Title: Zbed5, SCAN domain containing 3, Mus musculus [B2RPU8]

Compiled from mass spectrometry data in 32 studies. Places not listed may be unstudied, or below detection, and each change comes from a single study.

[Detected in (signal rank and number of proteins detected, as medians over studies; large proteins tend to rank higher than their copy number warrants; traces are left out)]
- left ventricle — no. 570 of 3400 (2 studies, 340 to 810)
- right ventricle — no. 600 of 3500 (2 studies, 340 to 870)
- heart infarct border zone — no. 1000 of 2900 (1 study)
- AML12 cells — no. 1300 of 4100 (1 study)
- somites — no. 1800 of 7500 (1 study)
- kidney glomerulus — no. 2100 of 8800 (1 study)
- posterior presomitic mesoderm — no. 1900 of 7400 (1 study)
- anterior presomitic mesoderm — no. 2100 of 7500 (1 study)
- blood progenitor cells — no. 2200 of 8300 (1 study)
- lineage-negative bone marrow cells — no. 1700 of 4000 (1 study)
- spermatogonia — no. 2300 of 4600 (1 study)
- muscle — no. 2000 of 3500 (1 study)
- NIH-3T3 cells — no. 2900 of 6800 (1 study)
- olfactory bulb — no. 1900 of 2800 (1 study)
- cultured hippocampal neurons — no. 2600 of 4400 (1 study)
- cardiomyocytes — no. 3200 of 5500 (1 study)
- fibroblasts — no. 3900 of 7900 (1 study)
- colon — no. 4100 of 7500 (1 study)
- Th2 cells — no. 4100 of 7100 (1 study)
- N9 microglia — no. 3900 of 6300 (1 study)
- hypothalamus — no. 4000 of 6300 (1 study)
- kidney — no. 4300 of 6800 (1 study)
- thalamus — no. 5000 of 8800 (1 study)
- MH22a cells — no. 4400 of 6300 (1 study)

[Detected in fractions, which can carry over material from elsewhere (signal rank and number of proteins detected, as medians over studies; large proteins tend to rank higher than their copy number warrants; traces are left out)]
- liver, extracellular matrix — no. 640 of 2800 (1 study)
- embryonic stem cells, chromatin — no. 1600 of 6100 (2 studies, 950 to 2300)
- embryonic stem cells, nucleus — no. 2000 of 6700 (1 study)

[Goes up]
- activated vs naive [primary B cells from mouse lymph nodes]: 4.1× (n=3)
- LPS and IL-4 (24 h) vs naive [CD19+ B cells sorted from lymph nodes of adult C57BL/6 mice]: 2.7× (n=3)
- TLR9 ligand added vs none, in wild-type B cells stimulated with anti-IgM and anti-CD40 [splenic CD23+ B cells from mice, purified and stimulated in vitro]: 1.7× (n=4)
- TLR9 ligand added vs none, in Rock1 knockout B cells stimulated with anti-IgM and anti-CD40 [splenic CD23+ B cells from mice, purified and stimulated in vitro]: 1.6× (n=4)
- anti-CD40 (40 h) vs naive [B cells purified from lymph nodes of adult C57BL/6 mice]: 1.5× (n=3)
- anti-CD40 + IL-4 (40 h) vs naive [B cells purified from lymph nodes of adult C57BL/6 mice]: 2× (n=3)
- anti-IgM + anti-CD40 + IL-4 (40 h) vs naive [B cells purified from lymph nodes of adult C57BL/6 mice]: 2× (n=3)
- anti-IgM + IL-4 (40 h) vs naive [B cells purified from lymph nodes of adult C57BL/6 mice]: 1.8× (n=3)
- CD3/CD28 activation for 24 h vs non-stimulated, empty vector [primary CD4+ T cells from mice transduced with an empty vector]: 1.9× (n=4)
- CD3/CD28 activation for 48 h vs non-stimulated, empty vector [primary CD4+ T cells from mice transduced with an empty vector]: 1.9× (n=4)
- wild-type Citrobacter rodentium infection vs uninfected [intestinal epithelial cells isolated from the colon of mice]: 1.3× (n=2)

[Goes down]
- Zbed6 knockout vs wild type [C2C12 mouse myoblast cells]: 1.8×
- high-fat diet and L-NAME vs standard chow diet [left ventricle of adult mice]: 1.6× (n=5)
- high-fat diet, L-NAME and chronic hypoxia vs standard chow diet [left ventricle of adult mice]: 1.8× (n=5)
- high-fat diet and L-NAME vs standard chow diet [right ventricle of adult mice]: 1.6× (n=4)
- high-fat diet, L-NAME and chronic hypoxia vs standard chow diet [right ventricle of adult mice]: 2× (n=4)

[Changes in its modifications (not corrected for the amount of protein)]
- S45 phosphorylation (B2RPU8): HBSS starvation (1 h) vs fed DMEM, in ULK1-re-expressing cells [ULK1/ULK2 double knockout mouse embryonic fibroblasts]: 1.7× lower (n=5)